Protein abundance in normal human liver tissue (1 to 281 of 7892)

Fresh-frozen normal human liver was homogenised, digested with trypsin and mixed with liver from mice fed heavy-lysine (SILAC) chow, which serves as an internal standard for absolute quantitation. The peptides were fractionated at high pH and analysed by mass spectrometry. This list covers only the unlabelled (light) channel, which comes from the human tissue.

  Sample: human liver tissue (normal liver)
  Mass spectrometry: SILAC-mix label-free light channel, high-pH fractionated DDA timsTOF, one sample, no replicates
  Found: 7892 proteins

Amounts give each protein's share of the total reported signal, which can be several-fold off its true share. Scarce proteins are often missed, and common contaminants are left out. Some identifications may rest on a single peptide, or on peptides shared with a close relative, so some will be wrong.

  Albumin (ALB): 32000 ppm
  Carbamoyl-phosphate synthase [ammonia], mitochondrial (CPS1): 18000 ppm
  Hemoglobin subunit alpha (HBA1): 18000 ppm
  Hemoglobin subunit beta (HBB): 17000 ppm
  Liver carboxylesterase 1 (CES1): 9500 ppm
  Fatty acid-binding protein, liver (FABP1): 8200 ppm
  All-trans-retinol dehydrogenase [NAD(+)] ADH1B (ADH1B): 8100 ppm
  All-trans-retinol dehydrogenase [NAD(+)] ADH4 (ADH4): 8100 ppm
  Alcohol dehydrogenase 1C (ADH1C): 7200 ppm
  Myosin-9 (MYH9): 6600 ppm
  Aldehyde dehydrogenase, mitochondrial (ALDH2): 6600 ppm
  Epoxide hydrolase 1 (EPHX1): 5900 ppm
  Fructose-bisphosphate aldolase B (ALDOB): 5800 ppm
  Actin, cytoplasmic 2 (ACTG1): 5800 ppm
  Glutathione S-transferase A1 (GSTA1): 5700 ppm
  Glutamate dehydrogenase 1, mitochondrial (GLUD1): 5700 ppm
  Serotransferrin (TF): 5600 ppm
  Complement C3 (C3): 5500 ppm
  Hydroxymethylglutaryl-CoA synthase, mitochondrial (HMGCS2): 5000 ppm
  Cytosolic 10-formyltetrahydrofolate dehydrogenase (ALDH1L1): 5000 ppm
  Neuroblast differentiation-associated protein AHNAK (AHNAK): 4900 ppm
  Glyceraldehyde-3-phosphate dehydrogenase (GAPDH): 4900 ppm
  Collagen alpha-3(VI) chain (COL6A3): 4700 ppm
  Fibrinogen alpha chain (FGA): 4600 ppm
  60 kDa heat shock protein, mitochondrial (HSPD1): 4300 ppm
  Aldehyde dehydrogenase 1A1 (ALDH1A1): 4200 ppm
  3-ketoacyl-CoA thiolase, mitochondrial (ACAA2): 4200 ppm
  Keratin, type II cytoskeletal 8 (KRT8): 4100 ppm
  Fatty acid synthase (FASN): 4000 ppm
  Protein disulfide-isomerase (P4HB): 4000 ppm
  Alpha-1-antitrypsin (SERPINA1): 4000 ppm
  Protein S100-A9 (S100A9): 3900 ppm
  Immunoglobulin heavy constant gamma 1 (IGHG1): 3900 ppm
  Haptoglobin (HP): 3900 ppm
  Fibrinogen gamma chain (FGG): 3800 ppm
  Apolipoprotein A-I (APOA1): 3800 ppm
  C-1-tetrahydrofolate synthase, cytoplasmic (MTHFD1): 3800 ppm
  Acetyl-CoA acetyltransferase, mitochondrial (ACAT1): 3700 ppm
  Vimentin (VIM): 3600 ppm
  Trifunctional enzyme subunit alpha, mitochondrial (HADHA): 3600 ppm
  Immunoglobulin kappa constant (IGKC): 3500 ppm
  Enoyl-CoA hydratase, mitochondrial (ECHS1): 3500 ppm
  Endoplasmic reticulum chaperone BiP (HSPA5): 3500 ppm
  Alpha-enolase (ENO1): 3400 ppm
  Lactotransferrin (LTF): 3300 ppm
  UTP--glucose-1-phosphate uridylyltransferase (UGP2): 3300 ppm
  Aldehyde oxidase (AOX1): 3200 ppm
  Alpha-2-macroglobulin (A2M): 3200 ppm
  Argininosuccinate synthase (ASS1): 3200 ppm
  Fibrinogen beta chain (FGB): 3200 ppm
  Alanine--glyoxylate aminotransferase (AGXT): 3100 ppm
  Long-chain-fatty-acid--CoA ligase 1 (ACSL1): 3100 ppm
  Annexin A6 (ANXA6): 3100 ppm
  Glycogen phosphorylase, liver form (PYGL): 3000 ppm
  Superoxide dismutase [Cu-Zn] (SOD1): 2900 ppm
  Fructose-1,6-bisphosphatase 1 (FBP1): 2900 ppm
  Catalase (CAT): 2800 ppm
  Filamin-B (FLNB): 2800 ppm
  Talin-1 (TLN1): 2800 ppm
  Betaine--homocysteine S-methyltransferase 1 (BHMT): 2700 ppm
  Spectrin alpha chain, non-erythrocytic 1 (SPTAN1): 2700 ppm
  Apolipoprotein B-100 (APOB): 2700 ppm
  Prelamin-A/C (LMNA): 2600 ppm
  Phosphatidylethanolamine-binding protein 1 (PEBP1): 2600 ppm
  Methylmalonate-semialdehyde/malonate-semialdehyde dehydrogenase [acylating], mitochondrial (ALDH6A1): 2600 ppm
  Glyoxylate reductase/hydroxypyruvate reductase (GRHPR): 2600 ppm
  Filamin-A (FLNA): 2600 ppm
  Triokinase/FMN cyclase (TKFC): 2600 ppm
  Protein disulfide-isomerase A3 (PDIA3): 2500 ppm
  Endoplasmin (HSP90B1): 2400 ppm
  Phosphoglycerate kinase 1 (PGK1): 2400 ppm
  Protein disulfide-isomerase A4 (PDIA4): 2400 ppm
  Alcohol dehydrogenase 6 (ADH6): 2400 ppm
  Isocitrate dehydrogenase [NADP], mitochondrial (IDH2): 2400 ppm
  Arginase-1 (ARG1): 2300 ppm
  Histone H4 (H4C1): 2300 ppm
  Alpha-actinin-4 (ACTN4): 2300 ppm
  Carbonic anhydrase 1 (CA1): 2300 ppm
  Peptidyl-prolyl cis-trans isomerase A (PPIA): 2300 ppm
  Histone H1.4 (H1-4): 2200 ppm
  Short/branched chain specific acyl-CoA dehydrogenase, mitochondrial (ACADSB): 2200 ppm
  4-aminobutyrate aminotransferase, mitochondrial (ABAT): 2200 ppm
  Histone H2A type 2-A (H2AC18): 2200 ppm
  Phosphoenolpyruvate carboxykinase [GTP], mitochondrial (PCK2): 2200 ppm
  Ras GTPase-activating-like protein IQGAP2 (IQGAP2): 2200 ppm
  Isocitrate dehydrogenase [NADP] cytoplasmic (IDH1): 2200 ppm
  Serine hydroxymethyltransferase, cytosolic (SHMT1): 2200 ppm
  Malate dehydrogenase, mitochondrial (MDH2): 2200 ppm
  Triosephosphate isomerase (TPI1): 2200 ppm
  Spectrin beta chain, non-erythrocytic 1 (SPTBN1): 2100 ppm
  Alcohol dehydrogenase 1A (ADH1A): 2100 ppm
  Cytoplasmic aconitate hydratase (ACO1): 2100 ppm
  Phosphoglucomutase-1 (PGM1): 2000 ppm
  Plectin (PLEC): 2000 ppm
  Peroxisomal bifunctional enzyme (EHHADH): 2000 ppm
  Peroxisomal multifunctional enzyme type 2 (HSD17B4): 1900 ppm
  Methanethiol oxidase (SELENBP1): 1900 ppm
  Aspartate aminotransferase, cytoplasmic (GOT1): 1900 ppm
  Annexin A2 (ANXA2): 1900 ppm
  Sterol carrier protein 2 (SCP2): 1900 ppm
  Transaldolase (TALDO1): 1900 ppm
  Peroxiredoxin-2 (PRDX2): 1900 ppm
  Ribosome-binding protein 1 (RRBP1): 1900 ppm
  Peptidyl-prolyl cis-trans isomerase B (PPIB): 1900 ppm
  Formimidoyltransferase-cyclodeaminase (FTCD): 1900 ppm
  L-lactate dehydrogenase A chain (LDHA): 1800 ppm
  4-trimethylaminobutyraldehyde dehydrogenase (ALDH9A1): 1800 ppm
  Myosin-10 (MYH10): 1800 ppm
  Superoxide dismutase [Mn], mitochondrial (SOD2): 1700 ppm
  NAD(P) transhydrogenase, mitochondrial (NNT): 1700 ppm
  Heat shock cognate 71 kDa protein (HSPA8): 1700 ppm
  Carbonyl reductase [NADPH] 1 (CBR1): 1700 ppm
  Glutathione S-transferase Mu 1 (GSTM1): 1700 ppm
  Heat shock 70 kDa protein 1A (HSPA1A): 1700 ppm
  Peroxiredoxin-1 (PRDX1): 1700 ppm
  Glycogen debranching enzyme (AGL): 1700 ppm
  Cytosol aminopeptidase (LAP3): 1600 ppm
  Microsomal triglyceride transfer protein large subunit (MTTP): 1600 ppm
  Aspartate aminotransferase, mitochondrial (GOT2): 1600 ppm
  Pyruvate carboxylase, mitochondrial (PC): 1600 ppm
  Glucose-6-phosphate isomerase (GPI): 1600 ppm
  Transitional endoplasmic reticulum ATPase (VCP): 1600 ppm
  Keratin, type I cytoskeletal 18 (KRT18): 1500 ppm
  Cytochrome P450 3A4 (CYP3A4): 1500 ppm
  Fibronectin (FN1): 1500 ppm
  Sulfotransferase 2A1 (SULT2A1): 1500 ppm
  Glycine amidinotransferase, mitochondrial (GATM): 1500 ppm
  Fumarate hydratase, mitochondrial (FH): 1500 ppm
  Electron transfer flavoprotein subunit alpha, mitochondrial (ETFA): 1500 ppm
  Medium-chain specific acyl-CoA dehydrogenase, mitochondrial (ACADM): 1500 ppm
  3-ketoacyl-CoA thiolase, peroxisomal (ACAA1): 1500 ppm
  Peroxiredoxin-6 (PRDX6): 1500 ppm
  Heat shock protein HSP 90-beta (HSP90AB1): 1500 ppm
  Cytosolic non-specific dipeptidase (CNDP2): 1400 ppm
  Alpha-aminoadipic semialdehyde dehydrogenase (ALDH7A1): 1400 ppm
  Hydroxyacyl-coenzyme A dehydrogenase, mitochondrial (HADH): 1400 ppm
  Profilin-1 (PFN1): 1400 ppm
  Sorbitol dehydrogenase (SORD): 1400 ppm
  Protein-glutamine gamma-glutamyltransferase 2 (TGM2): 1400 ppm
  Rab GDP dissociation inhibitor beta (GDI2): 1400 ppm
  Ornithine transcarbamylase, mitochondrial (OTC): 1400 ppm
  D-dopachrome decarboxylase (DDT): 1400 ppm
  Flavin-containing monooxygenase 3 (FMO3): 1400 ppm
  Moesin (MSN): 1400 ppm
  Aldo-keto reductase family 1 member A1 (AKR1A1): 1300 ppm
  Transketolase (TKT): 1300 ppm
  Tubulin alpha-4A chain (TUBA4A): 1300 ppm
  Methylmalonyl-CoA mutase, mitochondrial (MMUT): 1300 ppm
  Delta-1-pyrroline-5-carboxylate dehydrogenase, mitochondrial (ALDH4A1): 1300 ppm
  10 kDa heat shock protein, mitochondrial (HSPE1): 1300 ppm
  Alpha-actinin-1 (ACTN1): 1300 ppm
  Tropomyosin alpha-4 chain (TPM4): 1300 ppm
  2,4-dienoyl-CoA reductase [(3E)-enoyl-CoA-producing], mitochondrial (DECR1): 1300 ppm
  Hemoglobin subunit delta (HBD): 1300 ppm
  2-iminobutanoate/2-iminopropanoate deaminase (RIDA): 1300 ppm
  L-xylulose reductase (DCXR): 1300 ppm
  ATP synthase F(1) complex subunit beta, mitochondrial (ATP5F1B): 1300 ppm
  Immunoglobulin heavy constant gamma 2 (IGHG2): 1300 ppm
  Succinate-semialdehyde dehydrogenase, mitochondrial (ALDH5A1): 1300 ppm
  Immunoglobulin heavy constant alpha 1 (IGHA1): 1200 ppm
  Trifunctional enzyme subunit beta, mitochondrial (HADHB): 1200 ppm
  Elongation factor 1-alpha 1 (EEF1A1): 1200 ppm
  Immunoglobulin lambda constant 3 (IGLC3): 1200 ppm
  Cathepsin D (CTSD): 1200 ppm
  UDP-glucose 6-dehydrogenase (UGDH): 1200 ppm
  Vinculin (VCL): 1200 ppm
  Collagen alpha-1(XIV) chain (COL14A1): 1200 ppm
  Ubiquitin-like modifier-activating enzyme 1 (UBA1): 1200 ppm
  Cytochrome b5 (CYB5A): 1200 ppm
  17-beta-hydroxysteroid dehydrogenase 13 (HSD17B13): 1200 ppm
  14-3-3 protein epsilon (YWHAE): 1200 ppm
  Phenazine biosynthesis-like domain-containing protein (PBLD): 1200 ppm
  Parkinson disease protein 7 (PARK7): 1200 ppm
  Calreticulin (CALR): 1200 ppm
  Elongation factor 2 (EEF2): 1200 ppm
  Quinone oxidoreductase (CRYZ): 1200 ppm
  Very long-chain specific acyl-CoA dehydrogenase, mitochondrial (ACADVL): 1100 ppm
  Prostaglandin reductase 1 (PTGR1): 1100 ppm
  ATP synthase F(1) complex subunit alpha, mitochondrial (ATP5F1A): 1100 ppm
  Electrogenic aspartate/glutamate antiporter SLC25A13, mitochondrial (SLC25A13): 1100 ppm
  Complement C4-A (C4A): 1100 ppm
  Nucleolin (NCL): 1100 ppm
  Hydroxymethylglutaryl-CoA lyase, mitochondrial (HMGCL): 1100 ppm
  Tubulin beta chain (TUBB): 1100 ppm
  Stress-70 protein, mitochondrial (HSPA9): 1100 ppm
  Aldo-keto reductase family 1 member C2 (AKR1C2): 1100 ppm
  Glutathione S-transferase kappa 1 (GSTK1): 1100 ppm
  Delta(3,5)-Delta(2,4)-dienoyl-CoA isomerase, mitochondrial (ECH1): 1100 ppm
  Annexin A1 (ANXA1): 1100 ppm
  Pyruvate kinase PKM (PKM): 1100 ppm
  Myosin light polypeptide 6 (MYL6): 1100 ppm
  Acyl-CoA-binding protein (DBI): 1000 ppm
  Dimethylglycine dehydrogenase, mitochondrial (DMGDH): 1000 ppm
  Myosin-11 (MYH11): 1000 ppm
  Histone H2B type 1-K (H2BC12): 1000 ppm
  Thiol S-methyltransferase TMT1A (TMT1A): 1000 ppm
  Apoptosis-inducing factor 1, mitochondrial (AIFM1): 1000 ppm
  Succinate--CoA ligase [GDP-forming] subunit beta, mitochondrial (SUCLG2): 1000 ppm
  Glutathione S-transferase omega-1 (GSTO1): 1000 ppm
  Protein S100-A8 (S100A8): 1000 ppm
  Immunoglobulin lambda-like polypeptide 5 (IGLL5): 1000 ppm
  Alpha-1-antichymotrypsin (SERPINA3): 1000 ppm
  Retinol dehydrogenase 16 (RDH16): 990 ppm
  Pyruvate kinase PKLR (PKLR): 990 ppm
  Thioredoxin-dependent peroxide reductase, mitochondrial (PRDX3): 980 ppm
  Cofilin-1 (CFL1): 970 ppm
  Acyl-coenzyme A synthetase ACSM2A, mitochondrial (ACSM2A): 960 ppm
  Carbonic anhydrase 2 (CA2): 960 ppm
  Rho GDP-dissociation inhibitor 1 (ARHGDIA): 960 ppm
  2-Hydroxyacid oxidase 1 (HAO1): 950 ppm
  Cytochrome P450 2C9 (CYP2C9): 950 ppm
  Desmoplakin (DSP): 950 ppm
  Histone H1.0 (H1-0): 940 ppm
  4-hydroxyphenylpyruvate dioxygenase (HPD): 940 ppm
  Aldehyde dehydrogenase family 3 member A2 (ALDH3A2): 930 ppm
  Microsomal glutathione S-transferase 1 (MGST1): 930 ppm
  3-mercaptopyruvate sulfurtransferase (MPST): 930 ppm
  Glycerol-3-phosphate dehydrogenase [NAD(+)], cytoplasmic (GPD1): 930 ppm
  Heat shock protein HSP 90-alpha (HSP90AA1): 930 ppm
  Histone H3.3 (H3-3A): 930 ppm
  Nicotinamide phosphoribosyltransferase (NAMPT): 920 ppm
  Enoyl-CoA delta isomerase 2 (ECI2): 920 ppm
  Glycine N-acyltransferase (GLYAT): 920 ppm
  2-aminomuconic semialdehyde dehydrogenase (ALDH8A1): 910 ppm
  Thiosulfate sulfurtransferase (TST): 910 ppm
  Caldesmon (CALD1): 910 ppm
  Peroxiredoxin-5, mitochondrial (PRDX5): 900 ppm
  Cytoplasmic dynein 1 heavy chain 1 (DYNC1H1): 900 ppm
  Clathrin heavy chain 1 (CLTC): 900 ppm
  Amine oxidase [flavin-containing] B (MAOB): 890 ppm
  Fibrillin-1 (FBN1): 890 ppm
  NAD kinase 2, mitochondrial (NADK2): 880 ppm
  Electron transfer flavoprotein-ubiquinone oxidoreductase, mitochondrial (ETFDH): 870 ppm
  D-3-phosphoglycerate dehydrogenase (PHGDH): 870 ppm
  Annexin A5 (ANXA5): 870 ppm
  Alcohol dehydrogenase class-3 (ADH5): 860 ppm
  Lumican (LUM): 850 ppm
  Collagen alpha-1(VI) chain (COL6A1): 850 ppm
  Endoplasmic reticulum resident protein 29 (ERP29): 850 ppm
  Adenylyl cyclase-associated protein 1 (CAP1): 840 ppm
  X-ray repair cross-complementing protein 5 (XRCC5): 840 ppm
  Aldo-keto reductase family 7 member A3 (AKR7A3): 840 ppm
  Aminoacylase-1 (ACY1): 820 ppm
  Histone H3-7 (H3-7): 800 ppm
  Annexin A4 (ANXA4): 800 ppm
  Non-selective voltage-gated ion channel VDAC1 (VDAC1): 790 ppm
  Cytochrome P450 2A6 (CYP2A6): 780 ppm
  Proteasome activator complex subunit 1 (PSME1): 780 ppm
  3-hydroxyisobutyrate dehydrogenase, mitochondrial (HIBADH): 770 ppm
  Plastin-3 (PLS3): 770 ppm
  D-beta-hydroxybutyrate dehydrogenase, mitochondrial (BDH1): 770 ppm
  Rho GDP-dissociation inhibitor 2 (ARHGDIB): 760 ppm
  DNA-dependent protein kinase catalytic subunit (PRKDC): 760 ppm
  UDP-glucuronosyltransferase 2B7 (UGT2B7): 750 ppm
  Sulfotransferase 1A1 (SULT1A1): 750 ppm
  Flavin-containing monooxygenase 5 (FMO5): 750 ppm
  Acetyl-CoA acetyltransferase, cytosolic (ACAT2): 750 ppm
  Long-chain fatty acid transport protein 5 (SLC27A5): 740 ppm
  Histone H1.5 (H1-5): 740 ppm
  14-3-3 protein zeta/delta (YWHAZ): 740 ppm
  Catenin alpha-1 (CTNNA1): 730 ppm
  Hsc70-interacting protein (ST13): 730 ppm
  Gelsolin (GSN): 730 ppm
  6-phosphogluconate dehydrogenase, decarboxylating (PGD): 730 ppm
  Phosphoserine aminotransferase (PSAT1): 730 ppm
  Leucine-rich PPR motif-containing protein, mitochondrial (LRPPRC): 720 ppm
  Metallothionein-2 (MT2A): 720 ppm
  Putative glutamine amidotransferase-like class 1 domain-containing protein 3B, mitochondrial (GATD3B): 720 ppm
  Ceruloplasmin (CP): 720 ppm
  Chloride intracellular channel protein 1 (CLIC1): 710 ppm
  X-ray repair cross-complementing protein 6 (XRCC6): 710 ppm
  Glycine dehydrogenase (decarboxylating), mitochondrial (GLDC): 710 ppm
  Electron transfer flavoprotein subunit beta (ETFB): 700 ppm
  Spectrin alpha chain, erythrocytic 1 (SPTA1): 700 ppm
  Cytochrome P450 2C8 (CYP2C8): 700 ppm
  Delta-aminolevulinic acid dehydratase (ALAD): 700 ppm
  Malate dehydrogenase, cytoplasmic (MDH1): 690 ppm
  3-hydroxyacyl-CoA dehydrogenase type-2 (HSD17B10): 690 ppm
  Dihydropyrimidinase (DPYS): 690 ppm
  Heterogeneous nuclear ribonucleoprotein U (HNRNPU): 680 ppm
  T-complex protein 1 subunit zeta (CCT6A): 680 ppm

Hepatocyte enzymes dominate the top, including the urea-cycle enzymes carbamoyl-phosphate synthase 1 and argininosuccinate synthase, several alcohol and aldehyde dehydrogenases, liver fatty acid-binding protein and aldolase B. Haemoglobin, immunoglobulins and neutrophil proteins such as S100-A9 and lactotransferrin rank high because the tissue holds blood. Some plasma proteins, such as albumin, transferrin and fibrinogen, are also made by hepatocytes, so their signal mixes liver synthesis with circulating protein. Values are each protein's share of the total light-channel intensity, not absolute amounts.